Mus musculus SAM and SH3 domain-containing protein 1 (Sash1)

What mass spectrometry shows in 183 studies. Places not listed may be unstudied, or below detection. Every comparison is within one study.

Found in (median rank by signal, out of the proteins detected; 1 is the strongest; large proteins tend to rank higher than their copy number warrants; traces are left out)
- glomeruli	rank 1400 of 9700 (1 study)
- liver sinusoidal endothelial cells	rank 1300 of 6500 (1 study)
- thalamus	rank 1700 of 8800 (1 study)
- kidney tubules	rank 1400 of 5600 (1 study)
- B16-F10 cells	rank 2000 of 7400 (1 study)
- forebrain	rank 2000 of 7600 (1 study)
- midbrain	rank 1700 of 5100 (1 study)
- kidney glomerulus	rank 2400 of 8800 (1 study)
- bone marrow-derived macrophages	rank 2200 of 6200 (7 studies, 900 to 3000)
- neural stem cells	rank 2300 of 6200 (2 studies, 190 to 4400)
- pancreatic cancer cells	rank 2500 of 7100 (1 study)
- calvarial osteoblasts	rank 2100 of 4800 (1 study)
- fetal liver HSPCs	rank 1900 of 3800 (1 study)
- N9 microglia	rank 2400 of 6300 (1 study)
- fibroblasts	rank 2700 of 7900 (1 study)
- cortical astrocytes	rank 2600 of 6500 (1 study)
- spinal cord macrophages	rank 2900 of 8400 (1 study)
- nucleus pulposus	rank 2200 of 4300 (1 study)
- NSC-34 cells	rank 2600 of 6300 (1 study)
- liver endothelial cells	rank 2100 of 4100 (1 study)
- splenic red pulp macrophages	rank 2700 of 6400 (1 study)
- striatum	rank 2900 of 7200 (4 studies, 2300 to 4500)
- IMG microglial cells	rank 3000 of 7700 (2 studies, 2200 to 3800)
- macrophages	rank 2600 of 5500 (2 studies, 2400 to 2800)
- lung	rank 2900 of 6300 (14 studies, middle half 2700 to 3500)
- cancer-associated fibroblasts	rank 2700 of 5500 (1 study)
- dentate gyrus	rank 2500 of 4700 (1 study)
- immortalized bone marrow-derived macrophages	rank 2500 of 4400 (1 study)
- lung tumor	rank 2800 of 5500 (1 study)
- blood progenitor cells	rank 3500 of 8300 (1 study)
- MH22a cells	rank 3000 of 6300 (1 study)
- cortical GFP-negative cells	rank 2400 of 3900 (2 studies, 1700 to 3200)
- cultured microglia	rank 3300 of 7000 (1 study)
- gonadal adipose tissue	rank 3200 of 6400 (1 study)
- embryonic fibroblasts	rank 3300 of 6700 (8 studies, middle half 3100 to 3600)
- tenocytes	rank 3200 of 6200 (1 study)
- colon epithelial cells	rank 3500 of 7300 (2 studies, 3400 to 3600)
- E0771 cells	rank 3200 of 6000 (1 study)
- skeletal muscle	rank 3600 of 7500 (2 studies, 3100 to 4100)
- Hoxb8-derived macrophages	rank 3000 of 5100 (2 studies, 2500 to 3600)
- hypothalamus	rank 3500 of 6700 (4 studies, 1700 to 3800)
- B16 cells	rank 3200 of 5600 (1 study)
- gonadal white adipocytes	rank 3800 of 7600 (1 study)
- spleen	rank 3900 of 8300 (5 studies, 2700 to 5800)
- primary myoblasts	rank 3400 of 6000 (1 study)
- cerebral cortex	rank 3600 of 6700 (4 studies, 3000 to 4200)
- brain	rank 3700 of 7200 (14 studies, middle half 3000 to 4100)
- cerebellum	rank 3600 of 6600 (3 studies, 3000 to 4100)
- hippocampus	rank 3400 of 5800 (17 studies, middle half 2900 to 3800)
- glomerulus	rank 3500 of 6300 (3 studies, 2100 to 3700)
- CD8+ T cells	rank 3900 of 7700 (1 study)
- skin fibroblasts	rank 3300 of 5400 (1 study)
- visceral adipose tissue	rank 4200 of 8700 (1 study)
- heart	rank 3600 of 6200 (4 studies, 2800 to 4600)
- subcutaneous white adipose tissue	rank 3600 of 6100 (1 study)
- cortex	rank 3700 of 6700 (1 study)
- astrocytes	rank 3800 of 6800 (2 studies, 2700 to 4900)
- sciatic nerve	rank 3900 of 7000 (3 studies, 2700 to 4400)
- diaphragm	rank 3600 of 6100 (1 study)
- kidney	rank 3900 of 6800 (5 studies, 3000 to 5700)
- hepatocytes	rank 3600 of 5900 (2 studies, 1800 to 5400)
- pancreas	rank 4200 of 7900 (1 study)
- peritoneal macrophages	rank 3900 of 6800 (1 study)
- NIH-3T3 cells	rank 3800 of 6200 (2 studies, 3500 to 4000)
- hepatoma cells	rank 4400 of 8600 (1 study)
- RAW264.7 cells	rank 3400 of 4900 (3 studies, 1900 to 3400)
- BV-2 cells	rank 3800 of 6200 (3 studies, 3500 to 4400)
- liver	rank 3900 of 6500 (15 studies, middle half 3200 to 4100)
- retina	rank 3700 of 5800 (1 study)
- spinal cord stem cell cultures	rank 3400 of 4900 (1 study)
- prefrontal cortex	rank 3900 of 6400 (1 study)
- podocytes	rank 4200 of 7400 (1 study)
- ovary	rank 4400 of 7900 (1 study)
- large intestine	rank 4200 of 7300 (1 study)
- dorsal root ganglion	rank 4700 of 8800 (2 studies)
- subcutaneous adipose tissue	rank 4600 of 8700 (1 study)
- paw skin	rank 4200 of 6900 (2 studies, 3800 to 4500)
- bEnd.3 cells	rank 3800 of 5600 (1 study)
- muscle stem cells	rank 3900 of 5900 (2 studies, 3300 to 4500)
- J774A.1 cells	rank 4000 of 5900 (1 study)
- colon	rank 5100 of 9400 (2 studies, 4700 to 5500)
- somites	rank 4700 of 7800 (1 study)
- brown adipose tissue	rank 4800 of 7900 (1 study)
- stomach	rank 4500 of 7100 (1 study)
- adipose tissue	rank 4400 of 6500 (1 study)
- brain endothelial cells	rank 4700 of 7200 (1 study)
- intestine	rank 4900 of 7800 (2 studies, 4500 to 5400)
- Hepa 1-6 cells	rank 5100 of 7800 (1 study)
- microglia	rank 5400 of 8500 (2 studies, 4700 to 6000)
- embryo head	rank 5000 of 7400 (1 study)
- posterior presomitic mesoderm	rank 5400 of 7800 (1 study)

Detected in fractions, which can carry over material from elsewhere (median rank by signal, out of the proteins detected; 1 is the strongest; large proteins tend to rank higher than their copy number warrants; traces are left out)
- bone marrow, cytoplasm	rank 1600 of 7300 (1 study)
- cerebral cortex, synaptoneurosomes	rank 2500 of 8600 (1 study)

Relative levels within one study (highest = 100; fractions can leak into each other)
- cultured microglia 100, BV-2 cells 46, microglia 2

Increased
- Compound 27 Elovl1 inhibitor (5 days) vs vehicle — cytoplasmic fraction of bone marrow cells from INR leukemic mice co-cultured with bone marrow endothelial cells — 1.6x (n=3)
- high-fat diet vs normal chow diet — interscapular brown adipose tissue of mice — 1.3x (n=4)
- C. rodentium-attached vs non-attached cells, wild-type infection at 6 dpi — EpCAM+ colonic epithelial cells sorted from distal colon of C57BL/6 mice — 1.5x (n=3)
- LB100 vs control shRNA without drug, both after 3 h telomere uncapping at 37 °C — TRF2ts Trf2-/-;p53-/- mouse embryonic fibroblasts — 1.5x (n=3)
- 50 nM rapamycin (40 h) vs DMSO in Ctu1 knockout cells — mouse EPP2 pancreatic cancer cells with doxycycline-induced Cas9 — 1.8x (n=5)
- LPS (24 h) vs untreated, in wild type cells — immortalized adult-derived mouse microglial (IMG) cells — 1.7x (n=3)
- LPS (24 h) vs untreated, in Kdm5b knockout cells — immortalized adult-derived mouse microglial (IMG) cells — 1.8x (n=3)
- Pam3CSK4 (100 ng/mL, 6 h) vs untreated — immortalized bone-marrow-derived macrophages from mice — 2.5x (n=3)
- Pam3CSK4 priming then transfected lipid IVa vs untreated — immortalized bone-marrow-derived macrophages from mice — 2.5x (n=3)
- LPS (6 h) vs untreated — immortalized mouse macrophages (wild type) — 4.2x (n=3)
- 450 mOsm/l medium vs 350 mOsm/l control, both at 37 °C — quiescent primary lung fibroblasts from mice, grown to confluence in culture — 1.4x (n=2)
- Neisseria OMVs (50 µg/mL, 24 h) vs PBS — mouse macrophages in culture — 1.9x (n=3)
- IFN-γ and LPS (24 h) vs untreated — mouse RAW264.7 macrophage cell line — 4.8x (n=3, technical repeats)
- LPS vs untreated, in ROSA control knockout cells — RAW264.7-Dox-Cas9 mouse macrophage cells with Cas9 induced by doxycycline — 1.7x (n=3)
- 4 weeks vs 1 week of age — spleen of C57BL/6J mice — 1.5x (n=10)

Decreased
- GATA-2 -77 enhancer mutant vs wild type — FACS-sorted blood progenitor cells from mice — 4.8x (n=3)
- CYLD-deficient vs wild-type, day 3 of reprogramming — mouse embryonic fibroblasts and early iPSC colonies during reprogramming with Yamanaka factors — 1.6x (n=3)
- day 3 vs day 0 of reprogramming, CYLD-deficient — mouse embryonic fibroblasts and early iPSC colonies during reprogramming with Yamanaka factors — 1.8x (n=3)
- 72 h vs 0 h — mouse embryonic stem cell-derived gastruloids — 1.7x (n=3)
- 96 h vs 0 h — mouse embryonic stem cell-derived gastruloids — 1.8x (n=3)
- 120 h vs 0 h — mouse embryonic stem cell-derived gastruloids — 2.4x (n=3)
- Lrrc58 siRNA B vs scramble siRNA — primary hepatocytes isolated from mouse liver, cultured — 1.3x (n=5)
- 24 h 2D culture of primary hepatocytes vs whole liver — primary hepatocytes isolated from liver of adult male C57BL/6NTac mice and 2D-cultured vs liver of adult male C57BL/6NTac mice — 3.7x (n=8)

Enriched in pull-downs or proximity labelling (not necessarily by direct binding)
- astrocyte TurboID pull-down vs tdTomato control pull-down, both PBS-injected — streptavidin pull-downs of biotinylated proteins from cortex of adult mice with astrocyte-specific AAV expression — 5.3x (n=3)
- Homer1 intrabody-TurboID vs control TurboID — biotinylated proteins captured from hippocampal CA1 pyramidal neurons of mice — 3.6x (n=4)
- BIN1 isoform 1-TurboID vs cytosolic TurboID proximity labeling — streptavidin pull-downs of TurboID-biotinylated proteins from mouse N2a neuroblastoma cells stably expressing TurboID, labelled with 50 µM biotin for 30 min — 5.4x (n=3)
- R3 peptide pull-down vs A3 control peptide pull-down — pull-downs with biotinylated peptides from sciatic nerve axoplasm of mice — quantified only in R3 peptide (n=3)

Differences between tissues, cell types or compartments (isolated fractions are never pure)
- kidney vs brain — Mus musculus — 1.5x lower (n=2)
- liver vs brain — Mus musculus — 1.6x lower (n=2)
- liver vs brain — Mus musculus — 1.7x lower (n=2)
- lung vs liver, ZT7 — Mus musculus nuclear extract — 2.1x higher (n=3)
- lung vs liver, ZT10 — Mus musculus nuclear extract — 2x higher (n=3)
- nucleus vs whole cell input — mouse neural stem cells — 1.5x lower (n=4)
- nucleus vs cytosol — mouse neural stem cells — 1.8x lower (n=4)

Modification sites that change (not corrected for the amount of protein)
- S1008 phosphorylation (P59808): TNF vs untreated, both unstimulated — mouse 3T3-L1 adipocytes differentiated in culture — 3.8x higher (n=4)
- S1011 phosphorylation (P59808): BCNU and auranofin (2 h) vs untreated, both stimulated with insulin — 3T3-L1 adipocytes differentiated in culture from fibroblasts — 2.8x higher (n=4)
- S1011 phosphorylation (P59808): insulin stimulation vs no insulin, both untreated — 3T3-L1 adipocytes differentiated in culture from fibroblasts — quantified only in control insulin (n=4)
- S1011 phosphorylation (P59808): chronic insulin vs untreated, both insulin-stimulated — mouse 3T3-L1 adipocytes differentiated in culture — 1.6x lower (n=4)
- S1011 phosphorylation (P59808): 450 mOsm/l medium vs 350 mOsm/l control, both at 37 °C — quiescent primary lung fibroblasts from mice, grown to confluence in culture — 1.4x higher (n=2)
- S1014 phosphorylation (P59808): BCNU and auranofin (2 h) vs untreated, both without insulin — 3T3-L1 adipocytes differentiated in culture from fibroblasts — 4.3x higher (n=4)
- S1014 phosphorylation (P59808): insulin (100 nM, 10 min) vs no insulin, in control cells — mouse 3T3-L1 adipocytes differentiated in culture — 1.9x higher (n=6)
- S1014 phosphorylation (P59808): chronic insulin vs untreated, both insulin-stimulated — mouse 3T3-L1 adipocytes differentiated in culture — 3.2x lower (n=4)
- S1016 phosphorylation (P59808): 450 mOsm/l medium vs 350 mOsm/l control, both at 37 °C — quiescent primary lung fibroblasts from mice, grown to confluence in culture — 1.6x higher (n=2)
- S1020 phosphorylation (P59808): insulin (100 nM, 10 min) vs no insulin, in control cells — mouse 3T3-L1 adipocytes differentiated in culture — 7x higher (n=6)
- S1020 phosphorylation (P59808): insulin (100 nM, 10 min) vs no insulin, in TNF-treated cells — mouse 3T3-L1 adipocytes differentiated in culture — 7.8x higher (n=4)
- S1020 phosphorylation (P59808): insulin (100 nM, 10 min) vs no insulin, in antimycin A-treated cells — mouse 3T3-L1 adipocytes differentiated in culture — 8.9x higher (n=4)
- S1020 phosphorylation (P59808): chronic insulin vs untreated, both insulin-stimulated — mouse 3T3-L1 adipocytes differentiated in culture — 3.8x lower (n=4)
- S1034 phosphorylation (P59808): HBSS starvation (1 h) vs fed DMEM, in ULK1-re-expressing cells — ULK1/ULK2 double knockout mouse embryonic fibroblasts — 2.7x lower (n=5)
- S163 phosphorylation (P59808): 450 mOsm/l medium vs 350 mOsm/l control, both at 37 °C — quiescent primary lung fibroblasts from mice, grown to confluence in culture — 1.5x higher (n=2)
- S163 phosphorylation (P59808): 32 °C vs 37 °C, both in 350 mOsm/l medium — quiescent primary lung fibroblasts from mice, grown to confluence in culture — 1.5x higher (n=2)
- S241 phosphorylation (P59808): LY2090314 (100 nM, 20 min) vs DMSO — mouse 3T3-L1 adipocytes differentiated in culture — 2x higher (n=4)
- S241 phosphorylation (P59808): TNF vs untreated, both insulin-stimulated — mouse 3T3-L1 adipocytes differentiated in culture — 2.6x higher (n=4)
- S241 phosphorylation (P59808): dexamethasone vs untreated, both unstimulated — mouse 3T3-L1 adipocytes differentiated in culture — 1.5x higher (n=4)
- S241 phosphorylation (P59808): TNF vs untreated, both unstimulated — mouse 3T3-L1 adipocytes differentiated in culture — 2.9x higher (n=4)
- S380 phosphorylation (P59808): insulin (100 nM, 10 min) vs no insulin, in control cells — mouse 3T3-L1 adipocytes differentiated in culture — 2x higher (n=6)
- S380 phosphorylation (P59808): dexamethasone vs untreated, both insulin-stimulated — mouse 3T3-L1 adipocytes differentiated in culture — 1.7x higher (n=4)
- S380 phosphorylation (P59808): TNF vs untreated, both insulin-stimulated — mouse 3T3-L1 adipocytes differentiated in culture — 2.3x higher (n=4)
- S380 phosphorylation (P59808): dexamethasone vs untreated, both unstimulated — mouse 3T3-L1 adipocytes differentiated in culture — 2.7x higher (n=4)
- S380 phosphorylation (P59808): TNF vs untreated, both unstimulated — mouse 3T3-L1 adipocytes differentiated in culture — 3.1x higher (n=4)
- S380 phosphorylation (P59808): human ULK1 re-expression vs vector control, both starved in HBSS — ULK1/ULK2 double knockout mouse embryonic fibroblasts — 4.1x higher (n=5)
- S400 phosphorylation (P59808): insulin (100 nM, 10 min) vs no insulin, in control cells — mouse 3T3-L1 adipocytes differentiated in culture — 1.9x higher (n=6)
- S400 phosphorylation (P59808): insulin (100 nM, 10 min) vs no insulin, in MPQ-treated cells — mouse 3T3-L1 adipocytes differentiated in culture — 2.2x higher (n=4)
- S400 phosphorylation (P59808): dexamethasone vs untreated, both insulin-stimulated — mouse 3T3-L1 adipocytes differentiated in culture — 2.6x higher (n=4)
- S400 phosphorylation (P59808): TNF vs untreated, both insulin-stimulated — mouse 3T3-L1 adipocytes differentiated in culture — 2.4x higher (n=4); this study has 2 more such comparisons
- S400 phosphorylation (P59808): etoposide (0.5 µM, 4 h) vs untreated — mouse embryonic stem cells grown in SILAC medium — 1.8x higher (n=2)
- S435 phosphorylation (P59808): TNF vs untreated, both insulin-stimulated — mouse 3T3-L1 adipocytes differentiated in culture — 2.3x higher (n=4)
- S435 phosphorylation (P59808): TNF vs untreated, both unstimulated — mouse 3T3-L1 adipocytes differentiated in culture — 2.2x higher (n=4)
- S479 phosphorylation (P59808): HBSS starvation (1 h) vs fed DMEM, in ULK1-re-expressing cells — ULK1/ULK2 double knockout mouse embryonic fibroblasts — 1.8x lower (n=5)
- S487 phosphorylation (P59808): insulin (100 nM, 10 min) vs no insulin, in TNF-treated cells — mouse 3T3-L1 adipocytes differentiated in culture — 4.8x higher (n=4)
- S487 phosphorylation (P59808): chronic insulin vs untreated, both insulin-stimulated — mouse 3T3-L1 adipocytes differentiated in culture — 3.1x lower (n=4)
- S487 phosphorylation (P59808): TNF vs untreated, both insulin-stimulated — mouse 3T3-L1 adipocytes differentiated in culture — 2.6x higher (n=4)
- S500 phosphorylation (P59808): dexamethasone vs untreated, both insulin-stimulated — mouse 3T3-L1 adipocytes differentiated in culture — 2.4x higher (n=4)
- S500 phosphorylation (P59808): TNF vs untreated, both insulin-stimulated — mouse 3T3-L1 adipocytes differentiated in culture — 3x higher (n=4)
- S500 phosphorylation (P59808): antimycin A vs untreated, both insulin-stimulated — mouse 3T3-L1 adipocytes differentiated in culture — 1.7x higher (n=4)
- S500 phosphorylation (P59808): dexamethasone vs untreated, both unstimulated — mouse 3T3-L1 adipocytes differentiated in culture — 2.6x higher (n=4); this study has 2 more such comparisons
- S500 phosphorylation (P59808): Fgfr2 lacking exon 18 fused to Bicc1 vs full-length Fgfr2 fused to Bicc1 — mouse NMuMG mammary epithelial cells stably expressing the indicated construct — 1.7x higher (n=3)
- S503 phosphorylation (P59808): dexamethasone vs untreated, both insulin-stimulated — mouse 3T3-L1 adipocytes differentiated in culture — 3.4x higher (n=4)
- S503 phosphorylation (P59808): TNF vs untreated, both insulin-stimulated — mouse 3T3-L1 adipocytes differentiated in culture — 2.9x higher (n=4)
- S503 phosphorylation (P59808): dexamethasone vs untreated, both unstimulated — mouse 3T3-L1 adipocytes differentiated in culture — 4.3x higher (n=4)
- S503 phosphorylation (P59808): TNF vs untreated, both unstimulated — mouse 3T3-L1 adipocytes differentiated in culture — 3.6x higher (n=4)
- S503 phosphorylation (P59808): antimycin A vs untreated, both unstimulated — mouse 3T3-L1 adipocytes differentiated in culture — 1.7x higher (n=4)
- S534 phosphorylation (P59808): insulin stimulation vs no insulin, both untreated — 3T3-L1 adipocytes differentiated in culture from fibroblasts — 1.8x higher (n=4)
- S692 phosphorylation (P59808): 32 °C vs 37 °C, both in 350 mOsm/l medium — quiescent primary lung fibroblasts from mice, grown to confluence in culture — 1.7x higher (n=2)
- S714 phosphorylation (P59808): TNF vs untreated, both insulin-stimulated — mouse 3T3-L1 adipocytes differentiated in culture — 1.9x higher (n=4)
- S718 phosphorylation (P59808): HBSS starvation (1 h) vs fed DMEM, in ULK1-re-expressing cells — ULK1/ULK2 double knockout mouse embryonic fibroblasts — 3x lower (n=5)
- S718 phosphorylation (P59808): 4OHT induction of cRAF-ErT2 (2 h) vs non-induced, both with DMSO — Erk1-knockout, Erk2-null mouse embryonic stem cells expressing analogue-sensitive Erk2 Q103A and inducible cRAF-ErT2 — 1.4x higher (n=3)
- S723 phosphorylation (P59808): insulin (100 nM, 10 min) vs no insulin, in control cells — mouse 3T3-L1 adipocytes differentiated in culture — 1.8x lower (n=6)
- S723 phosphorylation (P59808): insulin (100 nM, 10 min) vs no insulin, in dexamethasone-treated cells — mouse 3T3-L1 adipocytes differentiated in culture — 1.5x lower (n=4)
- S723 phosphorylation (P59808): dexamethasone vs untreated, both insulin-stimulated — mouse 3T3-L1 adipocytes differentiated in culture — 2x higher (n=4)
- S723 phosphorylation (P59808): TNF vs untreated, both insulin-stimulated — mouse 3T3-L1 adipocytes differentiated in culture — 3x higher (n=4); this study has 2 more such comparisons
- S723 phosphorylation (UID29140): 0.1 Gy X-rays vs unirradiated, 0.5 h after irradiation — mouse IB10 embryonic stem cells — 1.8x higher (n=6)
- S805 phosphorylation (P59808): dexamethasone vs untreated, both insulin-stimulated — mouse 3T3-L1 adipocytes differentiated in culture — 2.1x higher (n=4)
- S805 phosphorylation (P59808): TNF vs untreated, both insulin-stimulated — mouse 3T3-L1 adipocytes differentiated in culture — 2.8x higher (n=4)
- S805 phosphorylation (P59808): dexamethasone vs untreated, both unstimulated — mouse 3T3-L1 adipocytes differentiated in culture — 1.8x higher (n=4)
- S805 phosphorylation (P59808): TNF vs untreated, both unstimulated — mouse 3T3-L1 adipocytes differentiated in culture — 3x higher (n=4)
- S805 phosphorylation (P59808): 4OHT induction of cRAF-ErT2 (2 h) vs non-induced, both with DMSO — Erk1-knockout, Erk2-null mouse embryonic stem cells expressing analogue-sensitive Erk2 Q103A and inducible cRAF-ErT2 — 1.6x lower (n=3)
- S805 phosphorylation (P59808): 450 mOsm/l medium vs 350 mOsm/l control, both at 37 °C — quiescent primary lung fibroblasts from mice, grown to confluence in culture — 1.3x higher (n=2)
- S83 phosphorylation (P59808): dexamethasone vs untreated, both unstimulated — mouse 3T3-L1 adipocytes differentiated in culture — 1.8x higher (n=4)
- S83 phosphorylation (P59808): 450 mOsm/l medium vs 350 mOsm/l control, both at 37 °C — quiescent primary lung fibroblasts from mice, grown to confluence in culture — 1.4x higher (n=2)
- S83 phosphorylation (P59808): 32 °C vs 37 °C, both in 350 mOsm/l medium — quiescent primary lung fibroblasts from mice, grown to confluence in culture — 1.6x higher (n=2)
- S831 phosphorylation (P59808): TNF vs untreated, both insulin-stimulated — mouse 3T3-L1 adipocytes differentiated in culture — 2.6x higher (n=4)
- S831 phosphorylation (P59808): TNF vs untreated, both unstimulated — mouse 3T3-L1 adipocytes differentiated in culture — 2.5x higher (n=4)
- S831 phosphorylation (P59808): 72 h of epiblast-like cell induction vs untreated — mouse embryonic stem cells (E14TG2a) differentiated towards epiblast-like cells — 2.3x higher (n=4)
- S831 phosphorylation (P59808): 450 mOsm/l medium vs 350 mOsm/l control, both at 37 °C — quiescent primary lung fibroblasts from mice, grown to confluence in culture — 1.3x higher (n=2)
- S831 phosphorylation (P59808): 32 °C vs 37 °C, both in 350 mOsm/l medium — quiescent primary lung fibroblasts from mice, grown to confluence in culture — 1.5x higher (n=2)
- S831 phosphorylation (P59808): day 3 vs day 1 after plating, Erk1 R84H — mouse NIH3T3 cell clones stably expressing human Erk1 — 2x higher (n=3)
- S892 phosphorylation (P59808): HBSS starvation (1 h) vs fed DMEM, in ULK1-re-expressing cells — ULK1/ULK2 double knockout mouse embryonic fibroblasts — 1.9x lower (n=5)
- S94 phosphorylation (P59808): insulin (100 nM, 10 min) vs no insulin, in dexamethasone-treated cells — mouse 3T3-L1 adipocytes differentiated in culture — 1.7x higher (n=4)
- S94 phosphorylation (P59808): insulin (100 nM, 10 min) vs no insulin, in MPQ-treated cells — mouse 3T3-L1 adipocytes differentiated in culture — 4.9x higher (n=4)
- S94 phosphorylation (P59808): chronic insulin vs untreated, both insulin-stimulated — mouse 3T3-L1 adipocytes differentiated in culture — 3x lower (n=4)
- Y563 phosphotyrosine (P59808): Fgfr2 lacking exon 18 vs full-length Fgfr2 — mouse NMuMG mammary epithelial cells stably expressing the indicated construct — 1.7x lower (n=3)